Homo sapiens ANGPTL2 (Angiopoietin-related protein 2) [Q9UKU9]

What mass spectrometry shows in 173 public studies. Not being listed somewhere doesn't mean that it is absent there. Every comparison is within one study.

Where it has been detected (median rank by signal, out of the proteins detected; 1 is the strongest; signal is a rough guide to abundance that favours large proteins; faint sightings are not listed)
- articular cartilage deep zone	rank 33 of 99 (1 study)
- articular cartilage	rank 89 of 630 (3 studies, 78 to 340)
- NP/inner annulus fibrosus	rank 130 of 990 (1 study)
- outer annulus fibrosus	rank 160 of 1500 (1 study)
- nucleus pulposus	rank 130 of 830 (1 study)
- inner annulus fibrosus	rank 140 of 970 (1 study)
- amniotic fluid	rank 190 of 1700 (2 studies, 170 to 210)
- medulla-derived Silk-Ovarioids	rank 130 of 580 (1 study)
- cortex-derived Silk-Ovarioids	rank 140 of 580 (1 study)
- urine	rank 190 of 900 (13 studies, middle half 150 to 380)
- aortic valve	rank 510 of 3800 (1 study)
- carotid artery	rank 500 of 2200 (1 study)
- synovial membrane	rank 1100 of 7000 (1 study)
- lentoid bodies	rank 1200 of 8700 (1 study)
- mitral valve	rank 710 of 3000 (1 study)
- breast	rank 1200 of 7300 (1 study)
- retinal pigment epithelium	rank 1300 of 7100 (1 study)
- myotubes	rank 760 of 2500 (1 study)
- sonicate fluid	rank 810 of 2700 (1 study)
- cultured adipocytes	rank 1200 of 6000 (1 study)
- cartilage chondrocytes	rank 900 of 3100 (1 study)
- dermis	rank 750 of 1800 (2 studies, 560 to 930)
- tonsil	rank 1300 of 5000 (1 study)
- articular chondrocytes	rank 1600 of 7200 (1 study)
- intervertebral disc	rank 720 of 1400 (1 study)
- cerebrospinal fluid	rank 680 of 1200 (4 studies, 230 to 870)
- thoracic aorta	rank 1900 of 6800 (1 study)
- midbrain organoids	rank 1800 of 6300 (1 study)
- HPAC cells	rank 2000 of 6100 (1 study)
- temporal artery	rank 1700 of 4200 (1 study)
- carotid atherosclerotic plaque	rank 1800 of 4400 (1 study)
- diffuse intrinsic pontine glioma cells	rank 1400 of 2600 (1 study)
- ovary	rank 1300 of 2300 (1 study)
- skin	rank 1900 of 4700 (3 studies, 1300 to 2300)
- pancreatic stroma	rank 2100 of 5300 (1 study)
- left ventricle	rank 2300 of 6100 (2 studies, 1300 to 3300)
- endothelial colony forming cells	rank 2900 of 8300 (1 study)
- IMR-90 cells	rank 3000 of 8800 (1 study)
- Merkel cell carcinoma xenograft tumor (Homo sapiens with Mus musculus)	rank 3400 of 11000 (1 study)
- muscle-tendon tissue	rank 1800 of 3000 (1 study)
- stem cell-derived cardiomyocyte aggregates	rank 2200 of 4000 (1 study)
- occipital artery	rank 2200 of 4200 (1 study)
- pancreatic tumor	rank 3200 of 8200 (2 studies, 3100 to 3300)
- MRC-5 cells	rank 2800 of 5900 (1 study)
- adipocytes	rank 2000 of 3000 (1 study)
- lung tumor	rank 3000 of 6600 (3 studies, 3000 to 4500)
- right atrial appendage	rank 2300 of 3900 (1 study)
- interventricular septum	rank 2800 of 5400 (1 study)
- dermal fibroblasts	rank 2900 of 5800 (4 studies, 2000 to 3800)
- iPSC-derived retinal pigment epithelium	rank 3400 of 7600 (1 study)
- pleura	rank 2900 of 5500 (1 study)
- choroid plexus organoids	rank 3200 of 6300 (1 study)
- cerebral organoids	rank 3200 of 6100 (1 study)
- skeletal muscle myotubes	rank 2500 of 3600 (1 study)
- left atrium	rank 3000 of 5300 (1 study)
- MRC-5 cells (Homo sapiens with Simian adenovirus Y25 with Severe acute respiratory syndrome coronavirus 2)	rank 3200 of 5900 (1 study)
- breast tumor	rank 3400 of 6700 (1 study)
- colorectal tumor	rank 3800 of 8000 (2 studies, 2900 to 4700)
- synovial fibroblasts	rank 3300 of 6000 (1 study)
- mesenchymal stem cells	rank 3600 of 6900 (2 studies, 2100 to 5000)
- myocardium	rank 3300 of 6000 (1 study)
- metastatic pancreatic ductal adenocarcinoma tumor	rank 3600 of 7000 (1 study)
- valve interstitial cells	rank 3800 of 7600 (1 study)
- NCI-H660 cells	rank 4300 of 9500 (1 study)
- skin fibroblasts	rank 3800 of 7300 (2 studies, 3100 to 4600)
- iPSC-derived cardioids	rank 3000 of 4600 (1 study)
- iPSC-derived cardiac cells	rank 3800 of 6800 (1 study)
- bile duct	rank 3200 of 4600 (1 study)
- placenta barrier model	rank 3900 of 7000 (1 study)
- melanoma cells	rank 4100 of 7400 (1 study)
- medulloblastoma	rank 4200 of 7700 (2 studies, 3600 to 4700)
- lung	rank 4500 of 8800 (3 studies, 3700 to 5000)
- foreskin fibroblasts	rank 4100 of 7200 (1 study)
- right atrium	rank 3500 of 5300 (1 study)
- exocrine pancreas parenchyma	rank 3800 of 5900 (1 study)
- 2-cell embryo	rank 3800 of 6100 (1 study)
- HFFF2 cells	rank 4100 of 6700 (1 study)
- HFFF-TERT fibroblasts (Homo sapiens with human cytomegalovirus)	rank 3800 of 5800 (1 study)
- head and neck squamous cell carcinoma tumor	rank 4900 of 9200 (1 study)
- iPSC-derived endothelial cells	rank 4200 of 6700 (1 study)
- DKFZ-BT66 cells	rank 3900 of 5700 (1 study)
- medulloblastoma tumor	rank 4800 of 8300 (1 study)
- germinal vesicle oocytes	rank 4200 of 6000 (1 study)
- hESC-derived organoids	rank 4600 of 7200 (1 study)
- pancreatic neuroendocrine neoplasm	rank 4600 of 7000 (1 study)
- ARPE-19 cells	rank 5100 of 8300 (1 study)
- fibroblasts (Homo sapiens with Human betaherpesvirus 5)	rank 4600 of 6900 (1 study)
- HFFF2 cells (Homo sapiens with Human betaherpesvirus 5)	rank 4800 of 6800 (1 study)
- blood outgrowth endothelial cells	rank 5300 of 8300 (1 study)
- aortic endothelial cells	rank 5400 of 8600 (1 study)
- iPSC-derived cardiomyocytes	rank 5500 of 8600 (2 studies, 3900 to 7000)
- 1321N1 cells	rank 6200 of 11000 (1 study)
- SH-SY5Y cells	rank 5800 of 9400 (1 study)
- liver endothelial cells	rank 5600 of 8400 (1 study)
- cardiac endothelial cells	rank 5600 of 8400 (1 study)
- HUVEC	rank 5700 of 8500 (1 study)
- ovarian tumor	rank 5900 of 8900 (1 study)
- D283 Med cells	rank 6300 of 9600 (1 study)
- MDA-MB-231 cells	rank 6300 of 9300 (3 studies, 4400 to 6500)
- HEK293 cells	rank 7600 of 11000 (1 study)

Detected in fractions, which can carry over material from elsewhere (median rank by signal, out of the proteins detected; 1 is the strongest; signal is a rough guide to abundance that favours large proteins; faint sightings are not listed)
- palmar fascia, decellularized extracellular matrix	rank 55 of 430 (1 study)
- articular cartilage explants, culture medium	rank 84 of 460 (1 study)
- adipose-derived mesenchymal stromal cells, culture medium	rank 310 of 3700 (2 studies, 190 to 440)
- adipocytes, culture medium	rank 220 of 1600 (1 study)
- iPSC-derived astrocytes, extracellular vesicles (Homo sapiens with JC polyomavirus)	rank 360 of 3600 (1 study)
- IGR37 cells, insoluble secretome fraction	rank 120 of 420 (1 study)
- iPSC-derived astrocytes, extracellular vesicles	rank 370 of 3600 (1 study)
- amniotic fluid, depleted of abundant proteins (Homo sapiens with Human cytomegalovirus)	rank 210 of 960 (1 study)
- cerebrospinal fluid, extracellular vesicles	rank 250 of 1300 (1 study)
- urine, extracellular vesicles	rank 380 of 2700 (3 studies, 180 to 400)
- HS-5 cells, culture medium	rank 340 of 1900 (1 study)
- cancer-associated fibroblasts, culture medium	rank 450 of 2300 (2 studies, 52 to 850)
- breast fibroblasts, extracellular vesicles	rank 340 of 1100 (1 study)
- iPSC-derived astrocytes, culture medium	rank 590 of 3100 (1 study)
- stem cells from human exfoliated deciduous teeth, culture medium	rank 520 of 2100 (1 study)
- vascular smooth muscle cells, extracellular vesicles	rank 740 of 3900 (1 study)
- HF-TERT fibroblasts, cell surface (Homo sapiens with human cytomegalovirus)	rank 500 of 1700 (1 study)
- engineered vascular tissue, ECM-enriched extract (guanidine)	rank 1600 of 7800 (1 study)
- lung cancer cell lines, culture medium	rank 1200 of 4100 (1 study)

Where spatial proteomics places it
- endoplasmic reticulum (UniProt gives secreted)	MRC-5 cells, fibroblasts

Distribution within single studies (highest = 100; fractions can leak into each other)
- thyroid cancer cells 100, soft tissue cancer cell lines 35, bone cancer cell lines 24
- REH cells 100, SEM cells 59, CCRF-SB cells 57, COG-LL-355h cells 56, down to MOLT-4 cells 6
- cancer-associated fibroblasts culture medium 100, lung cancer cell lines culture medium 65, colorectal cancer cell lines culture medium 61, pancreatic cancer cell lines culture medium 48
- HPAC cells 100, AsPC-1 cells 1
- fractions of MDA-MB-231 cells: small extracellular vesicles 100, large extracellular vesicles 45, motile vesicles 22, blebbisomes 6

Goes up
- 6 Gy irradiation (48 h) vs untreated, in PBRM1 knockout cells, in human 1BR3-hTERT immortalized fibroblasts: 4.2-fold (n=2)
- gemcitabine (20 nM, 24 h) vs untreated, in human A375 melanoma cells: 2-fold (n=3)
- osteogenic induction for 14 days vs growth medium (day 0), mock control cells, in human ASC/TERT1 adipose-derived mesenchymal stem cells carrying an empty vector: 3.7-fold (n=3)
- osteogenic induction for 14 days vs growth medium (day 0), control shRNA cells, in human ASC/TERT1 adipose-derived mesenchymal stem cells carrying a control shRNA vector: 2.7-fold (n=3)
- adipogenic differentiation (14 days) vs undifferentiated, in human bone marrow-derived mesenchymal stromal cells expanded in culture: 4.1-fold (n=5)
- 1% O2 for 24 h then 24 h normoxia vs healthy normoxia, in choroid plexus organoids grown from a human stem cell line: 2.3-fold (n=9)
- STM METTL3 inhibitor vs DMSO, in secreted proteins in conditioned medium of cultured human cells: 1.7-fold (n=4)
- STM METTL3 inhibitor vs DMSO, in cultured human cells: 1.3-fold (n=4)
- LIN28B siRNA vs non-targeting control siRNA, in human Daoy medulloblastoma cells: 1.7-fold (n=3)
- embryoid bodies vs iPSCs, in embryoid bodies differentiated from human hi12 iPSCs vs human hi12 induced pluripotent stem cells: 1.3-fold (n=3)
- embryoid body differentiation vs undifferentiated stem cells, in embryoid bodies differentiated from human HS980 embryonic stem cells vs human HS980 embryonic stem cells: 1.6-fold (n=3)
- Sendai virus (6 h) vs uninfected, in human fibroblast cells: 1.5-fold (n=2)
- Sendai virus (8 h) vs uninfected, in human fibroblast cells: 1.9-fold (n=2)
- differentiated glioma cells vs glioma stem-like cells, in conditioned medium of patient-derived human glioblastoma cell lines MGG4, MGG6 and MGG8: 23-fold (n=3)
- TGFB1 (10 ng/mL, 48 h) vs untreated, in human HCCLM3 hepatocellular carcinoma cells: 5.3-fold (n=3)
- heat-inactivated MVA (18 h) vs mock-infected, in human HFFF-TERT telomerase-immortalised foreskin fibroblasts: 4-fold (n=2)
- Torin2 (24 h) vs DMSO, in human HMC3 microglial cells: 3.8-fold (n=3)
- ADAM15 siRNA knockdown vs non-targeting control siRNA, in serum-free conditioned medium of human HTB94 chondrosarcoma cells: 2.3-fold (n=3)
- 10 mM FAC with copper vs untreated, in human Huh7 hepatoma cells: 1.7-fold (n=4)
- DMAG-17 (3 days) vs untreated, in proliferative early-passage human IMR90 lung fibroblasts: 1.7-fold (n=3)
- day 2 vs day 0 of neuronal differentiation, in H9 human embryonic stem cells differentiating into induced neurons by NGN2 induction: 1.8-fold (n=2)
- day 4 vs day 0 of neuronal differentiation, in H9 human embryonic stem cells differentiating into induced neurons by NGN2 induction: 2.1-fold (n=2)
- day 6 vs day 0 of neuronal differentiation, in H9 human embryonic stem cells differentiating into induced neurons by NGN2 induction: 2.3-fold (n=2)
- day 8 vs day 0 of neuronal differentiation, in H9 human embryonic stem cells differentiating into induced neurons by NGN2 induction: 2.1-fold (n=2); this study has 3 more such comparisons
- iPSC-derived endothelial cells (day 21) vs undifferentiated iPSCs, in human iPSC-derived endothelial cells vs human induced pluripotent stem cells: 3.2-fold (n=3)
- day 3 of neuronal differentiation vs undifferentiated iPSCs, in human KOLF2.1J iPSCs differentiated into neurons in culture: 2.5-fold (n=5)
- day 4 of differentiation vs day 0 iPSCs, in human Ff-I01 iPSCs differentiated into hepatocyte-like cells in 2D culture: 3.6-fold (n=2)
- day 7 of differentiation vs day 0 iPSCs, in human Ff-I01 iPSCs differentiated into hepatocyte-like cells in 2D culture: 7.8-fold (n=3)
- day 9 of differentiation vs day 0 iPSCs, in human Ff-I01 iPSCs differentiated into hepatocyte-like cells in 2D culture: 3.8-fold (n=3)
- day 11 of differentiation vs day 0 iPSCs, in human Ff-I01 iPSCs differentiated into hepatocyte-like cells in 2D culture: 2.4-fold (n=3)
- day 13 of differentiation vs day 0 iPSCs, in human Ff-I01 iPSCs differentiated into hepatocyte-like cells in 2D culture: 1.9-fold (n=3)
- lung tumor vs normal tumor-adjacent tissue, in lung tissue of non-small cell lung cancer patients: 1.8-fold (n=25)
- TGF-β1 vs untreated, in human LX-2 hepatic stellate cell line lysates: 2.6-fold (n=6)
- TGF-β1 vs untreated, in conditioned medium of human LX-2 hepatic stellate cell line: 2.3-fold (n=4)
- cisplatin-resistant vs cisplatin-sensitive, in human MDA-MB-231 triple-negative breast cancer cells: 1.8-fold (n=3)
- cisplatin-resistant vs cisplatin-sensitive, in human MDA-MB-231 triple-negative breast cancer cells: 2.3-fold (n=3)
- crenolanib vs PDGFB, in conditioned medium of human pancreatic stellate cells: 3.3-fold (n=3)
- 2 days after wounding vs 1 day after wounding, in full-thickness skin biopsies from leg wounds of healthy older adults: 1.4-fold (n=14)
- TBXT-inhibiting DARPin D4 vs control DARPin E3_5, both with non-targeting sgRNA, in human UM-Chor1 chordoma cells expressing Cas9: 1.7-fold (n=3)

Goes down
- about 31-33 weeks vs about 26 weeks of gestation, in albumin-depleted amniotic fluid from pregnant women: 1.4-fold (n=7)
- LPS (24 h) vs untreated, in differentiated polarized monolayers of human ARPE-19 cells: 1.6-fold (n=3)
- triple-negative breast tumor vs matched adjacent non-tumor tissue, in surgically resected breast tissue from patients with triple-negative breast cancer: 2.6-fold (n=9)
- high-grade (degraded) vs low-grade (intact) cartilage from the same patients, in chondrocytes freshly isolated from knee cartilage of people with osteoarthritis: 1.3-fold (n=68)
- rosiglitazone vs solvent control, in adipocytes differentiated in culture from stromal vascular fraction cells of human subcutaneous adipose tissue: 1.7-fold (n=7)
- MVA infection (4 h) vs mock-infected, in human HFFF-TERT telomerase-immortalised foreskin fibroblasts: 1.9-fold (n=2)
- MVA infection (8 h) vs mock-infected, in human HFFF-TERT telomerase-immortalised foreskin fibroblasts: 2.2-fold (n=2)
- MVA infection (12 h) vs mock-infected, in human HFFF-TERT telomerase-immortalised foreskin fibroblasts: 2.7-fold (n=2)
- MVA infection (18 h) vs mock-infected, in human HFFF-TERT telomerase-immortalised foreskin fibroblasts: 2.7-fold (n=2)
- MVA infection with cytosine arabinoside (18 h) vs mock-infected, in human HFFF-TERT telomerase-immortalised foreskin fibroblasts: 1.8-fold (n=2)
- induced hepatocytes vs iPSCs, both control, in induced hepatocytes differentiated from human iPSCs in culture vs human induced pluripotent stem cells: quantified only in iPSC control (n=5)
- iPSC 201B7 vs parental dermal fibroblasts, in human induced pluripotent stem cells 201B7 vs human dermal fibroblasts HDF1388 in culture: 8.8-fold (n=3)
- JC polyomavirus infection (day 28) vs mock infection, in small extracellular vesicles from the supernatant of human iPSC-derived astrocytes: 3.2-fold (n=4)
- day 21 of neuronal differentiation vs undifferentiated iPSCs, in human KOLF2.1J iPSCs differentiated into neurons in culture: 1.9-fold (n=5)
- chronic BRAF-inhibitor resistant vs parental, both DMSO-treated, in human K029A melanoma cells: 1.3-fold (n=3)
- hepatocellular carcinoma vs intrahepatic cholangiocarcinoma on normal liver, in fresh-frozen tumour tissue from patients with liver or bile duct cancers: 3.3-fold (n=6)
- 12 h after enzymatic dissociation vs undissociated monolayer, in human induced pluripotent stem cell-derived retinal pigment epithelium monolayers: 3.3-fold (n=3)
- 48 h after enzymatic dissociation vs undissociated monolayer, in human induced pluripotent stem cell-derived retinal pigment epithelium monolayers: 3.2-fold (n=3)
- 10 µM TBBPA vs DMSO (8 days), in in vitro differentiated human SGBS adipocytes: 1.6-fold (n=4)
- temozolomide for 6 days vs untreated, in human U251 glioblastoma cells under continuous temozolomide treatment: 1.5-fold (n=5)
- temozolomide for 21 days vs untreated, in human U251 glioblastoma cells under continuous temozolomide treatment: 1.8-fold (n=5)
- CKD stage 5 vs healthy controls, in urine of adult people: 3.6-fold (n=6)

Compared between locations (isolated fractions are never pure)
- primary adipocytes vs stromal vascular fraction, in Homo sapiens: 3.3-fold lower (n=7)
- CAF secretome vs colorectal cancer cell secretome, in Homo sapiens culture medium: 1.6-fold higher (n=9)
- extracellular vesicles vs input CSF, in Homo sapiens cerebrospinal fluid: 13-fold higher (n=2, technical repeats)
- fibroblasts vs iPSCs, in Homo sapiens: 2.7-fold higher (n=3)
- MoVes vs small EVs, in extracellular vesicles from human MDA-MB-231 breast cancer cells: 4.3-fold lower (n=3)
- subacromial bursa vs supraspinatus tendon, in Homo sapiens: 1.8-fold lower (n=7)